Title: Hepatocellular carcinoma-associated antigen 59 (CELE_T23G11.4), Caenorhabditis elegans

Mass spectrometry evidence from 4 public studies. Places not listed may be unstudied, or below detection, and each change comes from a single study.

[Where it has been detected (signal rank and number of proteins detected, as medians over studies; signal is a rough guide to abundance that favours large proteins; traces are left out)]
- whole organism  rank 2200 of 4000 (2 studies, 1600 to 2700)
- whole animal  rank 3900 of 6000 (1 study)

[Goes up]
- day 5 vs day 1 of adulthood, wild type [whole adult C. elegans worms]: 2x (n=4)